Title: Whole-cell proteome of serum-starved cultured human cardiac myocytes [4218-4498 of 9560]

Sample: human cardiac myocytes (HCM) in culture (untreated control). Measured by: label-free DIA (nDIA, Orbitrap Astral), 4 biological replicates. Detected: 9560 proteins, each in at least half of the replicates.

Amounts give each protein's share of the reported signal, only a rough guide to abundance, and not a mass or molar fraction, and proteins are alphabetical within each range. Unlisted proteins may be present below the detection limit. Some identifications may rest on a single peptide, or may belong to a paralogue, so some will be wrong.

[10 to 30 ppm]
gene,accession,name
AASS,Q9UDR5,"Alpha-aminoadipic semialdehyde synthase, mitochondrial"
ABCB6,Q9NP58,ATP-binding cassette sub-family B member 6
ABCB7,O75027,"Iron-sulfur clusters transporter ABCB7, mitochondrial"
ACAD8,Q9UKU7,"Isobutyryl-CoA dehydrogenase, mitochondrial"
ADGRE5,P48960,Adhesion G protein-coupled receptor E5
ADGRL4,Q9HBW9,Adhesion G protein-coupled receptor L4
AGPAT5,Q9NUQ2,1-acyl-sn-glycerol-3-phosphate acyltransferase epsilon
AKAP13,Q12802,A-kinase anchor protein 13
ALDH3B1,P43353,Aldehyde dehydrogenase family 3 member B1
ALG6,Q9Y672,"Dolichyl pyrophosphate Man9GlcNAc2 alpha-1,3-glucosyltransferase"
ANAPC1,Q9H1A4,Anaphase-promoting complex subunit 1
ANAPC2,Q9UJX6,Anaphase-promoting complex subunit 2
ANKLE2,Q86XL3,Ankyrin repeat and LEM domain-containing protein 2
AP4S1,Q9Y587,AP-4 complex subunit sigma-1
ARHGAP22,Q7Z5H3,Rho GTPase-activating protein 22
ARHGEF11,O15085,Rho guanine nucleotide exchange factor 11
ARID1A,O14497,AT-rich interactive domain-containing protein 1A
ARIH1,Q9Y4X5,E3 ubiquitin-protein ligase ARIH1
ARL6IP4,Q66PJ3,ADP-ribosylation factor-like protein 6-interacting protein 4
ARMC6,Q6NXE6,Armadillo repeat-containing protein 6
ASDURF,L0R819,ASNSD1 upstream open reading frame protein
ASS1,P00966,Argininosuccinate synthase
ATF7IP,Q6VMQ6,Activating transcription factor 7-interacting protein 1
ATL1,Q8WXF7,Atlastin-1
ATP8B1,O43520,Phospholipid-transporting ATPase IC
AUH,Q13825,"Methylglutaconyl-CoA hydratase, mitochondrial"
B3GAT3,O94766,Galactosylgalactosylxylosylprotein 3-beta-glucuronosyltransferase 3
B3GLCT,Q6Y288,"Beta-1,3-glucosyltransferase"
BABAM1,Q9NWV8,BRISC and BRCA1-A complex member 1
BCAP29,Q9UHQ4,B-cell receptor-associated protein 29
BCAR1,P56945,Breast cancer anti-estrogen resistance protein 1
BCAS3,Q9H6U6,BCAS3 microtubule associated cell migration factor
BOLA1,Q9Y3E2,BolA-like protein 1
BRCC3,P46736,Lys-63-specific deubiquitinase BRCC36
BST2,Q10589,Bone marrow stromal antigen 2
C19orf25,Q9UFG5,UPF0449 protein C19orf25
CAB39L,Q9H9S4,Calcium-binding protein 39-like
CAMSAP2,Q08AD1,Calmodulin-regulated spectrin-associated protein 2
CAND2,O75155,Cullin-associated NEDD8-dissociated protein 2
CASP7,P55210,Caspase-7
CASP8,Q14790,Caspase-8
CCDC51,Q96ER9,Mitochondrial potassium channel
CCDC90B,Q9GZT6,"Coiled-coil domain-containing protein 90B, mitochondrial"
CCZ1B/CCZ1,P86790,Vacuolar fusion protein CCZ1 homolog B
CD248,Q9HCU0,Endosialin
CDC40,O60508,Pre-mRNA-processing factor 17
CEBPB,P17676,CCAAT/enhancer-binding protein beta
CEP250,Q9BV73,Centrosome-associated protein CEP250
CEP43,O95684,Centrosomal protein 43
CETN1,Q12798,Centrin-1
CFAP298,P57076,Cilia- and flagella-associated protein 298
CGGBP1,Q9UFW8,CGG triplet repeat-binding protein 1
CHM,P24386,Rab proteins geranylgeranyltransferase component A 1
CHPF2,Q9P2E5,Chondroitin sulfate glucuronyltransferase
CLDN11,O75508,Claudin-11
CLP1,Q92989,Polyribonucleotide 5'-hydroxyl-kinase Clp1
CMTR1,Q8N1G2,Cap-specific mRNA (nucleoside-2'-O-)-methyltransferase 1
COL10A1,Q03692,Collagen alpha-1(X) chain
COMMD6,Q7Z4G1,COMM domain-containing protein 6
CRABP2,P29373,Cellular retinoic acid-binding protein 2
CRBN,Q96SW2,Protein cereblon
CRELD2,Q6UXH1,Protein disulfide isomerase CRELD2
CROCC,Q5TZA2,Rootletin
CTDP1,Q9Y5B0,RNA polymerase II subunit A C-terminal domain phosphatase
CTDSP1,Q9GZU7,Carboxy-terminal domain RNA polymerase II polypeptide A small phosphatase 1
CYBC1,Q9BQA9,Cytochrome b-245 chaperone 1
DAPK3,O43293,Death-associated protein kinase 3
DCAF8,Q5TAQ9,DDB1- and CUL4-associated factor 8
DCTN6,O00399,Dynactin subunit 6
DCUN1D5,Q9BTE7,DCN1-like protein 5
DFFB,O76075,DNA fragmentation factor subunit beta
DGKB,Q9Y6T7,Diacylglycerol kinase beta
DHRS7B,Q6IAN0,Dehydrogenase/reductase SDR family member 7B
DHX38,Q92620,Pre-mRNA-splicing factor ATP-dependent RNA helicase PRP16
DHX8,Q14562,ATP-dependent RNA helicase DHX8
DIS3L2,Q8IYB7,DIS3-like exonuclease 2
DNAJB2,P25686,DnaJ homolog subfamily B member 2
DOCK10,Q96BY6,Dedicator of cytokinesis protein 10
DPY19L1,Q2PZI1,Protein C-mannosyl-transferase DPY19L1
DPYD,Q12882,Dihydropyrimidine dehydrogenase [NADP(+)]
DUSP12,Q9UNI6,Dual specificity protein phosphatase 12
ECM1,Q16610,Extracellular matrix protein 1
EEF2K,O00418,Eukaryotic elongation factor 2 kinase
EFR3A,Q14156,Protein EFR3 homolog A
EIF2D,P41214,Eukaryotic translation initiation factor 2D
EPB41L1,Q9H4G0,Band 4.1-like protein 1
ERCC2,P18074,General transcription and DNA repair factor IIH helicase subunit XPD
ERCC6L,Q2NKX8,DNA excision repair protein ERCC-6-like
FAM162B,Q5T6X4,Protein FAM162B
FAM210B,Q96KR6,"Protein FAM210B, mitochondrial"
FRG1,Q14331,Protein FRG1
FTO,Q9C0B1,Alpha-ketoglutarate-dependent dioxygenase FTO
GABPA,Q06546,GA-binding protein alpha chain
GDAP2,Q9NXN4,Ganglioside-induced differentiation-associated protein 2
GGPS1,O95749,Geranylgeranyl pyrophosphate synthase
GLA,P06280,Alpha-galactosidase A
GLE1,Q53GS7,mRNA export factor GLE1
GNL2,Q13823,Nucleolar GTP-binding protein 2
GON7,Q9BXV9,EKC/KEOPS complex subunit GON7
GPKOW,Q92917,G-patch domain and KOW motifs-containing protein
GRK2,P25098,Beta-adrenergic receptor kinase 1
GRN,P28799,Progranulin
GTF3C1,Q12789,General transcription factor 3C polypeptide 1
GTF3C3,Q9Y5Q9,General transcription factor 3C polypeptide 3
GTF3C5,Q9Y5Q8,General transcription factor 3C polypeptide 5
HACL1,Q9UJ83,2-hydroxyacyl-CoA lyase 1
HMMR,O75330,Hyaluronan mediated motility receptor
HSD17B7,P56937,3-keto-steroid reductase/17-beta-hydroxysteroid dehydrogenase 7
HSPB8,Q9UJY1,Heat shock protein beta-8
INTS1,Q8N201,Integrator complex subunit 1
INTS3,Q68E01,Integrator complex subunit 3
IRF2BP1,Q8IU81,Interferon regulatory factor 2-binding protein 1
ITPK1,Q13572,Inositol-tetrakisphosphate 1-kinase
KCT2,Q8NC54,Keratinocyte-associated transmembrane protein 2
KHDRBS3,O75525,"KH domain-containing, RNA-binding, signal transduction-associated protein 3"
KIAA1217,Q5T5P2,Sickle tail protein homolog
KIDINS220,Q9ULH0,Kinase D-interacting substrate of 220 kDa
KIF11,P52732,Kinesin-like protein KIF11
KIF1B,O60333,Kinesin-like protein KIF1B
KIF2C,Q99661,Kinesin-like protein KIF2C
L2HGDH,Q9H9P8,"L-2-hydroxyglutarate dehydrogenase, mitochondrial"
L3HYPDH,Q96EM0,Trans-3-hydroxy-L-proline dehydratase
LDLRAP1,Q5SW96,Low density lipoprotein receptor adapter protein 1
LGALS8,O00214,Galectin-8
LOX,P28300,Protein-lysine 6-oxidase
MAEA,Q7L5Y9,E3 ubiquitin-protein transferase MAEA
MAN1A1,P33908,"Mannosyl-oligosaccharide 1,2-alpha-mannosidase IA"
MAN2B2,Q9Y2E5,Epididymis-specific alpha-mannosidase
MAP3K2,Q9Y2U5,Mitogen-activated protein kinase kinase kinase 2
MAPK8,P45983,Mitogen-activated protein kinase 8
MAPKAPK3,Q16644,MAP kinase-activated protein kinase 3
MARK2,Q7KZI7,Serine/threonine-protein kinase MARK2
MCC,P23508,Colorectal mutant cancer protein
MED1,Q15648,Mediator of RNA polymerase II transcription subunit 1
MED13L,Q71F56,Mediator of RNA polymerase II transcription subunit 13-like
METTL16,Q86W50,RNA N(6)-adenosine-methyltransferase METTL16
MFGE8,Q08431,Lactadherin
MGMT,P16455,Methylated-DNA--protein-cysteine methyltransferase
MICOS13,Q5XKP0,MICOS complex subunit MIC13
MKRN2,Q9H000,E3 ubiquitin-protein ligase makorin-2
MLKL,Q8NB16,Mixed lineage kinase domain-like protein
MLST8,Q9BVC4,Target of rapamycin complex subunit LST8
MMP2,P08253,72 kDa type IV collagenase
MRPL53,Q96EL3,Large ribosomal subunit protein mL53
MRPS21,P82921,Small ribosomal subunit protein bS21m
MRPS30,Q9NP92,Large ribosomal subunit protein mL65
MRPS35,P82673,Small ribosomal subunit protein mS35
MSMO1,Q15800,Methylsterol monooxygenase 1
MSRB2,Q9Y3D2,"Methionine-R-sulfoxide reductase B2, mitochondrial"
MTA1,Q13330,Metastasis-associated protein MTA1
MTBP,Q96DY7,Mdm2-binding protein
MTMR9,Q96QG7,Myotubularin-related protein 9
NAA40,Q86UY6,N-alpha-acetyltransferase 40
NAV1,Q8NEY1,Neuron navigator 1
NAXD,Q8IW45,ATP-dependent (S)-NAD(P)H-hydrate dehydratase
NBEAL1,Q6ZS30,Neurobeachin-like protein 1
NEDD4,P46934,E3 ubiquitin-protein ligase NEDD4
NOD1,Q9Y239,Nucleotide-binding oligomerization domain-containing protein 1
NOTCH2,Q04721,Neurogenic locus notch homolog protein 2
NT5C3A,Q9H0P0,Cytosolic 5'-nucleotidase 3A
ORC2,Q13416,Origin recognition complex subunit 2
ORC4,O43929,Origin recognition complex subunit 4
ORMDL1,Q9P0S3,ORM1-like protein 1
OVCA2,Q8WZ82,Esterase OVCA2
PAK1IP1,Q9NWT1,p21-activated protein kinase-interacting protein 1
PAK4,O96013,Serine/threonine-protein kinase PAK 4
PAM,P19021,Peptidyl-glycine alpha-amidating monooxygenase
PCCA,P05165,"Propionyl-CoA carboxylase alpha chain, mitochondrial"
PDE1A,P54750,"Dual specificity calcium/calmodulin-dependent 3',5'-cyclic nucleotide phosphodiesterase 1A"
PDE6D,O43924,"Retinal rod rhodopsin-sensitive cGMP 3',5'-cyclic phosphodiesterase subunit delta"
PDPK2P,Q6A1A2,Putative 3-phosphoinositide-dependent protein kinase 2
PEAK1,Q9H792,Inactive tyrosine-protein kinase PEAK1
PEX1,O43933,Peroxisomal ATPase PEX1
PEX3,P56589,Peroxisomal biogenesis factor 3
PHF20,Q9BVI0,PHD finger protein 20
PLEKHA5,Q9HAU0,Pleckstrin homology domain-containing family A member 5
PLGRKT,Q9HBL7,Plasminogen receptor (KT)
PLSCR3,Q9NRY6,Phospholipid scramblase 3
PMM1,Q92871,Phosphomannomutase 1
POGZ,Q7Z3K3,Pogo transposable element with ZNF domain
POLD2,P49005,DNA polymerase delta subunit 2
POLR3G,O15318,DNA-directed RNA polymerase III subunit RPC7
POM121C,A8CG34,Nuclear envelope pore membrane protein POM 121C
POP4,O95707,Ribonuclease P protein subunit p29
PPP1R12C,Q9BZL4,Protein phosphatase 1 regulatory subunit 12C
PPP2R5A,Q15172,Serine/threonine-protein phosphatase 2A 56 kDa regulatory subunit alpha isoform
PPWD1,Q96BP3,Peptidylprolyl isomerase domain and WD repeat-containing protein 1
PRIM2,P49643,DNA primase large subunit
PRPF38A,Q8NAV1,Pre-mRNA-splicing factor 38A
PTX3,P26022,Pentraxin-related protein PTX3
PVR,P15151,Poliovirus receptor
QPRT,Q15274,Nicotinate-nucleotide pyrophosphorylase [carboxylating]
RAB24,Q969Q5,Ras-related protein Rab-24
RAB33B,Q9H082,Ras-related protein Rab-33B
RABGEF1,Q9UJ41,Rab5 GDP/GTP exchange factor
RAP2C,Q9Y3L5,Ras-related protein Rap-2c
RARS2,Q5T160,"Probable arginine--tRNA ligase, mitochondrial"
RASA2,Q15283,Ras GTPase-activating protein 2
RASSF8,Q8NHQ8,Ras association domain-containing protein 8
RBM22,Q9NW64,Pre-mRNA-splicing factor RBM22
REEP4,Q9H6H4,Receptor expression-enhancing protein 4
RIPK2,O43353,Receptor-interacting serine/threonine-protein kinase 2
RIPOR1,Q6ZS17,Rho family-interacting cell polarization regulator 1
RNASEH2A,O75792,Ribonuclease H2 subunit A
RND3,P61587,Rho-related GTP-binding protein RhoE
RNF214,Q8ND24,RING finger protein 214
RNF40,O75150,E3 ubiquitin-protein ligase BRE1B
SCAF8,Q9UPN6,SR-related and CTD-associated factor 8
SCLY,Q96I15,Selenocysteine lyase
SDAD1,Q9NVU7,Protein SDA1 homolog
SDC1,P18827,Syndecan-1
SELENOF,O60613,Selenoprotein F
SELENOT,P62341,Thioredoxin reductase-like selenoprotein T
SIRT2,Q8IXJ6,NAD-dependent protein deacetylase sirtuin-2
SLC17A5,Q9NRA2,Sialin
SLC25A40,Q8TBP6,Mitochondrial glutathione transporter SLC25A40
SLC30A9,Q6PML9,"Proton-coupled zinc antiporter SLC30A9, mitochondrial"
SLC4A1AP,Q9BWU0,Kanadaptin
SMAP2,Q8WU79,Stromal membrane-associated protein 2
SMG1,Q96Q15,Serine/threonine-protein kinase SMG1
SMG8,Q8ND04,Nonsense-mediated mRNA decay factor SMG8
SOD3,P08294,Extracellular superoxide dismutase [Cu-Zn]
SPC25,Q9HBM1,Kinetochore protein Spc25
SPECC1L,Q69YQ0,Cytospin-A
SRBD1,Q8N5C6,S1 RNA-binding domain-containing protein 1
SRGAP1,Q7Z6B7,SLIT-ROBO Rho GTPase-activating protein 1
SRR,Q9GZT4,Serine racemase
SSU72,Q9NP77,RNA polymerase II subunit A C-terminal domain phosphatase SSU72
STAT5A,P42229,Signal transducer and activator of transcription 5A
STBD1,O95210,Starch-binding domain-containing protein 1
STX16,O14662,Syntaxin-16
SUN1,O94901,SUN domain-containing protein 1
SVBP,Q8N300,Small vasohibin-binding protein
TBC1D2B,Q9UPU7,TBC1 domain family member 2B
TEX2,Q8IWB9,Testis-expressed protein 2
TFIP11,Q9UBB9,Tuftelin-interacting protein 11
TFPI,P10646,Tissue factor pathway inhibitor
THOC5,Q13769,THO complex subunit 5
THSD4,Q6ZMP0,Thrombospondin type-1 domain-containing protein 4
TIMM22,Q9Y584,Mitochondrial import inner membrane translocase subunit Tim22
TMA16,Q96EY4,Translation machinery-associated protein 16
TMEM115,Q12893,Transmembrane protein 115
TMEM256,Q8N2U0,Transmembrane protein 256
TONSL,Q96HA7,Tonsoku-like protein
TOR1B,O14657,Torsin-1B
TOX3,O15405,TOX high mobility group box family member 3
TPRG1L,Q5T0D9,Tumor protein p63-regulated gene 1-like protein
TRAF6,Q9Y4K3,TNF receptor-associated factor 6
TRAPPC6B,Q86SZ2,Trafficking protein particle complex subunit 6B
TRIM16,O95361,Tripartite motif-containing protein 16
TRIM32,Q13049,E3 ubiquitin-protein ligase TRIM32
TRIM33,Q9UPN9,E3 ubiquitin-protein ligase TRIM33
TRIM4,Q9C037,E3 ubiquitin-protein ligase TRIM4
TRIM47,Q96LD4,E3 ubiquitin-protein ligase TRIM47
TRMT6,Q9UJA5,tRNA (adenine(58)-N(1))-methyltransferase non-catalytic subunit TRM6
TRPM4,Q8TD43,Transient receptor potential cation channel subfamily M member 4
TRRAP,Q9Y4A5,Transformation/transcription domain-associated protein
TXNL4A,P83876,Thioredoxin-like protein 4A
UBAC2,Q8NBM4,Ubiquitin-associated domain-containing protein 2
UBAP1,Q9NZ09,Ubiquitin-associated protein 1
UBE2G1,P62253,Ubiquitin-conjugating enzyme E2 G1
UBE2H,P62256,Ubiquitin-conjugating enzyme E2 H
UBP1,Q9NZI7,Upstream-binding protein 1
UBR5,O95071,E3 ubiquitin-protein ligase UBR5
UEVLD,Q8IX04,Ubiquitin-conjugating enzyme E2 variant 3
UGGT2,Q9NYU1,UDP-glucose:glycoprotein glucosyltransferase 2
USP3,Q9Y6I4,Ubiquitin carboxyl-terminal hydrolase 3
UXT,Q9UBK9,Protein UXT
VKORC1,Q9BQB6,Vitamin K epoxide reductase complex subunit 1
VPS53,Q5VIR6,Vacuolar protein sorting-associated protein 53 homolog
VWA5A,O00534,von Willebrand factor A domain-containing protein 5A
WDR45B,Q5MNZ6,WD repeat domain phosphoinositide-interacting protein 3
WDR81,Q562E7,WD repeat-containing protein 81
WIPI1,Q5MNZ9,WD repeat domain phosphoinositide-interacting protein 1
WTAP,Q15007,Pre-mRNA-splicing regulator WTAP
XRCC4,Q13426,DNA repair protein XRCC4
XXYLT1,Q8NBI6,Xyloside xylosyltransferase 1
YTHDC2,Q9H6S0,3'-5' RNA helicase YTHDC2
ZDHHC13,Q8IUH4,Palmitoyltransferase ZDHHC13
ZNF512,Q96ME7,Zinc finger protein 512
ZZEF1,O43149,Zinc finger ZZ-type and EF-hand domain-containing protein 1